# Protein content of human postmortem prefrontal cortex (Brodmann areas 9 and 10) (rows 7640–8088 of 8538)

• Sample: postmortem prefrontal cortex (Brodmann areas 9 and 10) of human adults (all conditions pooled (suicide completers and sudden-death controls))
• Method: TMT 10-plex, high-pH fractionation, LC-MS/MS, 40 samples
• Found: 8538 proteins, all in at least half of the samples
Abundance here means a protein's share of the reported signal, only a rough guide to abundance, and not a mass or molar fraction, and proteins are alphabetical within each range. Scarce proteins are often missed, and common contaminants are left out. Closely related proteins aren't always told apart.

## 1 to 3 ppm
• AATF Protein AATF
• ABCG4 ATP-binding cassette sub-family G member 4
• ACACB Acetyl-CoA carboxylase 2
• ACAD10 Acyl-CoA dehydrogenase family member 10
• ADAM17 Disintegrin and metalloproteinase domain-containing protein 17
• AHSP Alpha-hemoglobin-stabilizing protein
• ALKBH6 Probable RNA/DNA demethylase ALKBH6
• ALOX5 Polyunsaturated fatty acid 5-lipoxygenase
• ANKRD26 Uncharacterized protein
• ANKRD39 Ankyrin repeat domain-containing protein 39
• ANKRD45 Ankyrin repeat domain-containing protein 45
• ANOS1 Anosmin-1
• APLNR Apelin receptor
• APOC4-APOC2 Protein APOC4-APOC2
• ARHGAP4 Rho GTPase-activating protein 4
• ARHGAP6 Rho GTPase-activating protein 6
• ARID4A AT-rich interactive domain-containing protein 4A
• ARID4B AT-rich interactive domain-containing protein 4B
• ARSD Arylsulfatase D
• ASIC2 Acid-sensing ion channel 2
• ASNSD1 Asparagine synthetase domain-containing protein 1
• ATG4D Cysteine protease ATG4D
• ATP13A4 Probable cation-transporting ATPase 13A4
• ATP6V0A2 V-type proton ATPase 116 kDa subunit a 2
• B3GALNT1 UDP-GalNAc:beta-1,3-N-acetylgalactosaminyltransferase 1
• B3GALT6 Beta-1,3-galactosyltransferase 6
• BBLN Bublin coiled-coil protein
• BCL10 B-cell lymphoma/leukemia 10
• BLOC1S5 Biogenesis of lysosome-related organelles complex 1 subunit 5
• BMPR1A Bone morphogenetic protein receptor type-1A
• BRPF3 Bromodomain and PHD finger-containing protein 3
• BTD Biotinidase
• BUD23 18S rRNA (guanine-N(7))-methyltransferase
• C1orf216 UPF0500 protein C1orf216
• C2CD3 C2 domain-containing protein 3
• C5orf24 UPF0461 protein C5orf24
• C7 Complement component C7
• CACFD1 Calcium channel flower homolog
• CACNG4 Voltage-dependent calcium channel gamma-4 subunit
• CACNG7 Voltage-dependent calcium channel gamma-7 subunit
• CASC3 Protein CASC3
• CCDC184 Coiled-coil domain-containing protein 184
• CCDC28B Coiled-coil domain-containing protein 28B
• CCDC97 Coiled-coil domain-containing protein 97
• CDC42BPG Serine/threonine-protein kinase MRCK gamma
• CDK5RAP1 Mitochondrial tRNA methylthiotransferase CDK5RAP1
• CDKAL1 Threonylcarbamoyladenosine tRNA methylthiotransferase
• CDYL Chromodomain Y-like protein
• CELSR3 Cadherin EGF LAG seven-pass G-type receptor 3
• CEP120 Centrosomal protein of 120 kDa
• CFAP298 Cilia- and flagella-associated protein 298
• CHD1L Chromodomain-helicase-DNA-binding protein 1-like
• CHD6 Chromodomain-helicase-DNA-binding protein 6
• CHKA Choline kinase alpha
• CHLSN Protein cholesin
• CHST1 Carbohydrate sulfotransferase 1
• CIZ1 Cip1-interacting zinc finger protein
• CLIC2 Chloride intracellular channel protein 2
• CNN2 Calponin
• COL21A1 Collagen alpha-1(XXI) chain
• COMMD3-BMI1 Protein COMMD3-BMI1
• CRLF1 Cytokine receptor-like factor 1
• CSF1R Macrophage colony-stimulating factor 1 receptor
• CTDSPL2 CTD small phosphatase-like protein 2
• CTSF Cathepsin F
• CTSG Cathepsin G
• CTU1 Cytoplasmic tRNA 2-thiolation protein 1
• CTU2 Cytoplasmic tRNA 2-thiolation protein 2
• CUX2 Homeobox protein cut-like 2
• CWC22 Pre-mRNA-splicing factor CWC22 homolog
• CYB5D2 Neuferricin
• CYP2S1 Cytochrome P450 2S1
• CYTH4 Cytohesin-4
• DCAF13 DDB1- and CUL4-associated factor 13
• DCP2 m7GpppN-mRNA hydrolase
• DDO D-aspartate oxidase
• DDX19B ATP-dependent RNA helicase DDX19B
• DDX25 ATP-dependent RNA helicase DDX25
• DDX59 Probable ATP-dependent RNA helicase DDX59
• DEGS1 Sphingolipid delta(4)-desaturase DES1
• DENND2A DENN domain-containing protein 2A
• DERL2 Derlin-2
• DHX32 Putative pre-mRNA-splicing factor ATP-dependent RNA helicase DHX32
• DIMT1 Dimethyladenosine transferase
• DMGDH Dimethylglycine dehydrogenase, mitochondrial
• DNAH9 Dynein axonemal heavy chain 9
• DNASE1L1 Deoxyribonuclease-1-like 1
• DOC2B Double C2-like domain-containing protein beta
• DOCK6 Dedicator of cytokinesis protein 6
• DOK5 Docking protein 5
• DPF1 Zinc finger protein neuro-d4
• DPH7 Diphthine methyltransferase
• DPYD Dihydropyrimidine dehydrogenase [NADP(+)]
• DSCAM Cell adhesion molecule DSCAM
• DUSP7 Dual specificity protein phosphatase 7
• DYNC2I1 Cytoplasmic dynein 2 intermediate chain 1
• EBAG9 Receptor-binding cancer antigen expressed on SiSo cells
• ECHDC3 Enoyl-CoA hydratase domain-containing protein 3, mitochondrial
• EEIG1 Early estrogen-induced gene 1 protein
• EHBP1L1 EH domain-binding protein 1-like protein 1
• EIF2AK1 Eukaryotic translation initiation factor 2-alpha kinase 1
• EIF4E3 Eukaryotic translation initiation factor 4E type 3
• ELOVL2 Very long chain fatty acid elongase 2
• ELP5 Elongator complex protein 5
• EMSY BRCA2-interacting transcriptional repressor EMSY
• ERAP2 Endoplasmic reticulum aminopeptidase 2
• EXT2 Exostosin-2
• FA2H Fatty acid 2-hydroxylase
• FAM161B Protein FAM161B
• FAM163B Protein FAM163B
• FAM179B KIAA0423, isoform CRA_a
• FAM184B Protein FAM184B
• FAM19A5 Protein FAM19A5
• FAM50B Protein FAM50B
• FAM83H Protein FAM83H
• FAM98C Protein FAM98C
• FBLN5 Fibulin 5, isoform CRA_a
• FBXL19 F-box/LRR-repeat protein 19
• FBXO11 F-box only protein 11
• FBXO17 F-box only protein 17
• FBXW7 F-box/WD repeat-containing protein 7
• FCGR1A High affinity immunoglobulin gamma Fc receptor I
• FERMT1 Fermitin family homolog 1
• FGD6 FYVE, RhoGEF and PH domain-containing protein 6
• FGF13 Fibroblast growth factor 13
• FICD Protein adenylyltransferase FICD
• FITM2 Acyl-coenzyme A diphosphatase FITM2
• FNIP2 Folliculin-interacting protein 2
• FOXP1 Forkhead box protein P1
• FRMD3 FERM domain-containing protein 3
• FRMD6 FERM domain-containing protein 6
• FSTL1 Follistatin-related protein 1
• FUCA2 Plasma alpha-L-fucosidase
• FZR1 Fizzy-related protein homolog
• GBP4 Guanylate-binding protein 4
• GEMIN2 Gem-associated protein 2
• GIMAP7 GTPase IMAP family member 7
• GNG8 Guanine nucleotide-binding protein G(I)/G(S)/G(O) subunit gamma-8
• GPATCH2 G patch domain-containing protein 2
• GPC6 Glypican-6
• GPLD1 Phosphatidylinositol-glycan-specific phospholipase D
• GPN1 GPN-loop GTPase 1
• GPR180 Integral membrane protein GPR180
• GRB14 Growth factor receptor-bound protein 14
• GRTP1 Growth hormone-regulated TBC protein 1
• GSG1L Germ cell-specific gene 1-like protein
• GSTA1 Glutathione S-transferase A1
• GSTCD Glutathione S-transferase C-terminal domain-containing protein
• GTF2E1 General transcription factor IIE subunit 1
• GTPBP8 GTP-binding protein 8
• HIRA Protein HIRA
• HIRIP3 HIRA-interacting protein 3
• HLA-DRA HLA class II histocompatibility antigen, DR alpha chain
• HMGCR 3-hydroxy-3-methylglutaryl-coenzyme A reductase
• HPS1 BLOC-3 complex member HPS1
• HS6ST1 Heparan-sulfate 6-O-sulfotransferase 1
• HSP90AB3P Putative heat shock protein HSP 90-beta-3
• HSPB2 Heat shock protein beta-2
• IBTK Inhibitor of Bruton tyrosine kinase
• ICOSLG ICOS ligand
• IFT80 Intraflagellar transport protein 80 homolog
• IGFBP2 Insulin-like growth factor-binding protein 2
• IGFBP6 Insulin-like growth factor-binding protein 6
• IGHV3OR16-12 Protein IGHV3OR16-12
• IMMP1L Mitochondrial inner membrane protease subunit 1
• IMMP2L Mitochondrial inner membrane protease subunit 2
• ING1 Inhibitor of growth protein 1
• INPP5B Type II inositol 1,4,5-trisphosphate 5-phosphatase
• INTS8 Integrator complex subunit 8
• IRAG2 Inositol 1,4,5-triphosphate receptor associated 2
• IRF2BP2 Interferon regulatory factor 2-binding protein 2
• JADE2 PHD finger protein 15, isoform CRA_d
• KBTBD7 Kelch repeat and BTB domain-containing protein 7
• KCNF1 Voltage-gated potassium channel regulatory subunit KCNF1
• KCNH3 Voltage-gated inwardly rectifying potassium channel KCNH3
• KCNH5 Voltage-gated delayed rectifier potassium channel KCNH5
• KCNH7 Voltage-gated inwardly rectifying potassium channel KCNH7
• KCNN2 Small conductance calcium-activated potassium channel protein 2
• KCNS1 Delayed-rectifier potassium channel regulatory subunit KCNS1
• KCTD13 BTB/POZ domain-containing adapter for CUL3-mediated RhoA degradation protein 1
• KCTD5 BTB/POZ domain-containing protein KCTD5
• KIF26B Kinesin-like protein KIF26B
• KIN DNA/RNA-binding protein KIN17
• KLHDC4 Kelch domain-containing protein 4
• KLHDC8B Kelch domain-containing protein 8B
• KLHL2 Kelch-like protein 2
• KLKB1 Plasma kallikrein heavy chain
• KRI1 Protein KRI1 homolog
• KXD1 KxDL motif-containing protein 1
• L3MBTL2 Lethal(3)malignant brain tumor-like protein 2
• LAMA3 Laminin subunit alpha-3
• LAMTOR2 Ragulator complex protein LAMTOR2
• LARP4 La-related protein 4
• LENG1 Leukocyte receptor cluster member 1
• LENG9 Leukocyte receptor cluster member 9
• LMF1 Lipase maturation factor 1
• LMLN Leishmanolysin-like peptidase
• LNX1 E3 ubiquitin-protein ligase LNX
• LRIG2 Leucine-rich repeats and immunoglobulin-like domains protein 2
• LRRN3 Leucine-rich repeat neuronal protein 3
• LSM10 U7 snRNA-associated Sm-like protein LSm10
• MAPK14 Mitogen-activated protein kinase 14
• MAPKAPK5 MAP kinase-activated protein kinase 5
• MARCH1 E3 ubiquitin-protein ligase MARCH1
• MARF1 Meiosis regulator and mRNA stability factor 1
• MATN2 Matrilin-2
• MCUB Calcium uniporter regulatory subunit MCUb, mitochondrial
• MED10 Mediator of RNA polymerase II transcription subunit 10
• MED18 Mediator of RNA polymerase II transcription subunit 18
• MED20 Mediator of RNA polymerase II transcription subunit 20
• MED25 Mediator of RNA polymerase II transcription subunit 25
• MED27 Mediator of RNA polymerase II transcription subunit 27
• MFSD5 Molybdate-anion transporter
• MGAT2 Alpha-1,6-mannosyl-glycoprotein 2-beta-N-acetylglucosaminyltransferase
• MGAT5 Alpha-1,6-mannosylglycoprotein 6-beta-N-acetylglucosaminyltransferase A
• MID1IP1 Mid1-interacting protein 1
• MMGT1 ER membrane protein complex subunit 5
• MMP15 Matrix metalloproteinase-15
• MMP17 Matrix metalloproteinase-17
• MOB3A MOB kinase activator 3A
• MRNIP MRN complex-interacting protein
• MRPL51 Large ribosomal subunit protein mL51
• MTG2 Mitochondrial ribosome-associated GTPase 2
• MTSS1 Protein MTSS 1
• MTUS1 Microtubule-associated tumor suppressor 1
• MYL1 Myosin light chain 1/3, skeletal muscle isoform
• MYL2 Myosin regulatory light chain 2, ventricular/cardiac muscle isoform
• NACC2 Nucleus accumbens-associated protein 2
• NADK NAD kinase
• NAT1 Arylamine N-acetyltransferase 1
• NBR1 Next to BRCA1 gene 1 protein
• NCBP3 Nuclear cap-binding protein subunit 3
• NDFIP1 NEDD4 family-interacting protein 1
• NDFIP2 NEDD4 family-interacting protein 2
• NEIL2 Endonuclease 8-like 2
• NELFE Negative elongation factor E
• NELL1 NEL-like 1 (Chicken), isoform CRA_a
• NEMP1 Nuclear envelope integral membrane protein 1
• NFATC2IP NFATC2-interacting protein
• NFKB2 Nuclear factor NF-kappa-B p100 subunit
• NHEJ1 Non-homologous end-joining factor 1
• NHS Actin remodeling regulator NHS
• NHSL1 NHS-like protein 1
• NOL10 Nucleolar protein 10
• NOL4L Nucleolar protein 4-like
• NOM1 Nucleolar MIF4G domain-containing protein 1
• NOP14 Nucleolar protein 14
• NOP53 Ribosome biogenesis protein NOP53
• NOP9 Nucleolar protein 9
• NOS1AP Carboxyl-terminal PDZ ligand of neuronal nitric oxide synthase protein
• NPM3 Nucleoplasmin-3
• NR1D1 Nuclear receptor subfamily 1 group D member 1
• NR2F6 Nuclear receptor subfamily 2 group F member 6
• NSMAF Protein FAN
• NSUN6 tRNA (cytosine(72)-C(5))-methyltransferase NSUN6
• OAS3 2'-5'-oligoadenylate synthase 3
• OBI1 ORC ubiquitin ligase 1
• ORAI2 Protein orai-2
• OVCA2 Esterase OVCA2
• PACC1 Proton-activated chloride channel
• PAQR9 Membrane progestin receptor epsilon
• PARP12 Protein mono-ADP-ribosyltransferase PARP12
• PARP14 Protein mono-ADP-ribosyltransferase PARP14
• PARP9 Protein mono-ADP-ribosyltransferase PARP9
• PCDHGA6 Protocadherin gamma-A6
• PCMTD1 Protein-L-isoaspartate O-methyltransferase domain-containing protein 1
• PELI3 E3 ubiquitin-protein ligase pellino homolog 3
• PEX26 Peroxisome assembly protein 26
• PFKFB3 6-phosphofructo-2-kinase/fructose-2,6-bisphosphatase 3
• PHACTR4 Phosphatase and actin regulator 4
• PHF3 PHD finger protein 3
• PIK3IP1 Phosphoinositide-3-kinase-interacting protein 1
• PLA2G7 Platelet-activating factor acetylhydrolase
• PLEKHG1 Pleckstrin homology domain-containing family G member 1
• PLEKHG3 Pleckstrin homology domain-containing family G member 3
• PLOD2 Procollagen-lysine,2-oxoglutarate 5-dioxygenase 2
• PNPLA4 Patatin-like phospholipase domain-containing protein 4
• POLR1F DNA-directed RNA polymerase I subunit RPA43
• POTEF POTE ankyrin domain family member F
• POU3F3 POU domain, class 3, transcription factor 3
• PPCDC Phosphopantothenoylcysteine decarboxylase
• PPP1R3G Protein phosphatase 1 regulatory subunit 3G
• PQBP1 Polyglutamine-binding protein 1
• PRDM11 PR domain-containing protein 11
• PRR12 Proline-rich protein 12
• PSMG4 Proteasome assembly chaperone 4
• PTBP3 Polypyrimidine tract-binding protein 3
• PTGS2 Prostaglandin G/H synthase 2
• R3HDM1 R3H domain-containing protein 1
• RAB11FIP4 Rab11 family-interacting protein 4
• RAB32 Ras-related protein Rab-32
• RAC2 Ras-related C3 botulinum toxin substrate 2
• RAI1 Retinoic acid-induced protein 1
• RASA4B Ras GTPase-activating protein 4B
• RASSF5 Ras association domain-containing protein 5
• RAVER1 Ribonucleoprotein PTB-binding 1
• RBM34 RNA-binding protein 34
• RBM42 RNA-binding protein 42
• RBP7 Retinoid-binding protein 7
• RC3H1 Roquin-1
• RCBTB2 RCC1 and BTB domain-containing protein 2
• RCOR1 REST corepressor 1
• RET Proto-oncogene tyrosine-protein kinase receptor Ret
• REXO4 RNA exonuclease 4
• RFX1 MHC class II regulatory factor RFX1
• RGP1 RAB6A-GEF complex partner protein 2
• RHPN1 Rhophilin-1
• RNASEH2C Ribonuclease H2 subunit C
• RNF10 E3 ubiquitin-protein ligase RNF10
• RNF149 E3 ubiquitin-protein ligase RNF149
• RNF2 E3 ubiquitin-protein ligase RING2
• RNPC3 RNA-binding region-containing protein 3
• ROR2 Tyrosine-protein kinase transmembrane receptor ROR2
• RPAP2 Putative RNA polymerase II subunit B1 CTD phosphatase RPAP2
• RPS19BP1 Active regulator of SIRT1
• RRP15 RRP15-like protein
• RSAD1 Radical S-adenosyl methionine domain-containing protein 1, mitochondrial
• RSBN1L Lysine-specific demethylase RSBN1L
• RWDD4 RWD domain-containing protein 4
• RXFP1 Relaxin receptor 1
• S1PR5 Sphingosine 1-phosphate receptor 5
• SAMD1 Sterile alpha motif domain-containing protein 1
• SCAF4 SR-related and CTD-associated factor 4
• SCN3A Sodium channel protein type 3 subunit alpha
• SECISBP2 Selenocysteine insertion sequence-binding protein 2
• SEMA3A Semaphorin-3A
• SEMA6A Semaphorin-6A
• SERPINA4 Kallistatin
• SERPINA7 Thyroxine-binding globulin
• SESN2 Sestrin-2
• SFT2D2 Vesicle transport protein SFT2B
• SGF29 SAGA-associated factor 29
• SHF SH2 domain-containing adapter protein F
• SHROOM4 Protein Shroom4
• SLC17A8 Vesicular glutamate transporter 3
• SLC22A5 Organic cation/carnitine transporter 2
• SLC25A28 Mitoferrin-2
• SLC26A11 Sodium-independent sulfate anion transporter
• SLC2A8 Solute carrier family 2, facilitated glucose transporter member 8
• SLC30A7 Zinc transporter 7
• SLC35E2B Solute carrier family 35 member E2B
• SLC35F3 Solute carrier family 35 member F3
• SLC38A2 Sodium-coupled neutral amino acid symporter 2
• SLC4A2 Anion exchange protein 2
• SLC7A2 Cationic amino acid transporter 2
• SLC9A2 Sodium/hydrogen exchanger 2
• SLC9A5 Sodium/hydrogen exchanger 5
• SLC9A8 Sodium/hydrogen exchanger 8
• SLCO2A1 Solute carrier organic anion transporter family member 2A1
• SLCO3A1 Solute carrier organic anion transporter family member 3A1
• SLFN5 Schlafen family member 5
• SLMO1 Protein slowmo homolog 1
• SMARCAD1 SWI/SNF-related matrix-associated actin-dependent regulator of chromatin subfamily A containing DEAD/H box 1
• SMARCD2 SWI/SNF-related matrix-associated actin-dependent regulator of chromatin subfamily D member 2
• SMN1 Survival motor neuron protein
• SMPDL3B Acid sphingomyelinase-like phosphodiesterase 3b
• SMURF1 E3 ubiquitin-protein ligase SMURF1
• SMYD4 Protein-lysine N-methyltransferase SMYD4
• SMYD5 Protein-lysine N-trimethyltransferase SMYD5
• SNN Stannin
• SNTG1 Gamma-1-syntrophin
• SNX33 Sorting nexin-33
• SNX8 Sorting nexin-8
• SOBP Sine oculis-binding protein homolog
• SPOCK3 Testican-3
• SPRED3 Sprouty-related, EVH1 domain-containing protein 3
• SQLE Squalene monooxygenase
• SREBF1 Sterol regulatory element-binding protein 1
• STEEP1 STING ER exit protein
• STX16 Syntaxin-16
• STXBP2 Syntaxin-binding protein 2
• SUDS3 Sin3 histone deacetylase corepressor complex component SDS3
• SULT1A3 Sulfotransferase 1A3
• SUSD2 Sushi domain-containing protein 2
• SYT14 Synaptotagmin-14
• TAF10 Transcription initiation factor TFIID subunit 10
• TAF12 Transcription initiation factor TFIID subunit 12
• TAF1C TATA box-binding protein-associated factor RNA polymerase I subunit C
• TAF4 Transcription initiation factor TFIID subunit 4
• TAF8 Transcription initiation factor TFIID subunit 8
• TAF9 Transcription initiation factor TFIID subunit 9
• TANC1 Protein TANC1
• TATDN2 3'-5' RNA nuclease TATDN2
• TBC1D19 TBC1 domain family member 19
• TEF Thyrotroph embryonic factor
• TEFM Transcription elongation factor, mitochondrial
• TEK Angiopoietin-1 receptor
• TESK2 Dual specificity testis-specific protein kinase 2
• TGFB2 Transforming growth factor beta-2 proprotein
• TLK2 Serine/threonine-protein kinase tousled-like 2
• TMEM120B Transmembrane protein 120B
• TMEM131 Transmembrane protein 131
• TMEM145 Transmembrane protein 145
• TMEM184C Transmembrane protein 184C
• TMEM229A Transmembrane protein 229A
• TMEM248 Transmembrane protein 248
• TMEM25 Transmembrane protein 25
• TMEM74 Transmembrane protein 74
• TMEM74B Transmembrane protein 74B
• TMEM97 Sigma intracellular receptor 2
• TNFRSF10B Tumor necrosis factor receptor superfamily member 10B
• TNN Tenascin-N
• TOX Thymocyte selection-associated high mobility group box protein TOX
• TPH2 Tryptophan 5-hydroxylase 2
• TPST2 Protein-tyrosine sulfotransferase 2
• TRAPPC2 Trafficking protein particle complex subunit 2
• TREX1 Three-prime repair exonuclease 1
• TRIM22 E3 ubiquitin-protein ligase TRIM22
• TRIP6 Thyroid receptor-interacting protein 6
• TSEN34 tRNA-splicing endonuclease subunit Sen34
• TTC14 Tetratricopeptide repeat protein 14
• TTC17 Tetratricopeptide repeat protein 17
• TTLL7 Tubulin polyglutamylase TTLL7
• TUT4 Terminal uridylyltransferase 4
• UBBP4 Protein UBBP4
• UBC Polyubiquitin-C
• UBE2D4 Ubiquitin-conjugating enzyme E2 D4
• UBXN8 UBX domain-containing protein 8
• UGCG Ceramide glucosyltransferase
• URB1 Nucleolar pre-ribosomal-associated protein 1
• USF2 Upstream stimulatory factor 2
• UTP18 U3 small nucleolar RNA-associated protein 18 homolog
• VSTM2B V-set and transmembrane domain-containing protein 2B
• WASHC2C WASH complex subunit 2C
• WDR70 WD repeat-containing protein 70
• WDR74 WD repeat-containing protein 74
• XPA DNA repair protein complementing XP-A cells
• XYLT1 Xylosyltransferase 1
• YBEY Endoribonuclease YbeY
• YEATS2 YEATS domain-containing protein 2
• YPEL4 Protein yippee-like 4
• ZBTB18 Zinc finger and BTB domain-containing protein 18
• ZBTB20 Zinc finger and BTB domain-containing protein 20
• ZBTB38 Zinc finger and BTB domain-containing protein 38
• ZBTB7A Zinc finger and BTB domain-containing protein 7A
• ZC3HAV1L Zinc finger CCCH-type antiviral protein 1-like
• ZCCHC24 Zinc finger CCHC domain-containing protein 24
• ZDHHC18 Palmitoyltransferase ZDHHC18
• ZDHHC3 Palmitoyltransferase ZDHHC3
• ZHX3 Zinc fingers and homeoboxes protein 3
• ZKSCAN1 Zinc finger protein with KRAB and SCAN domains 1
• ZNF318 Zinc finger protein 318
• ZNF358 Zinc finger protein 358
• ZNF362 Zinc finger protein 362
• ZNF451 E3 SUMO-protein ligase ZNF451
• ZNF687 Zinc finger protein 687
• ZNF706 Zinc finger protein 706
• ZNHIT2 Zinc finger HIT domain-containing protein 2
• ZNRF1 E3 ubiquitin-protein ligase ZNRF1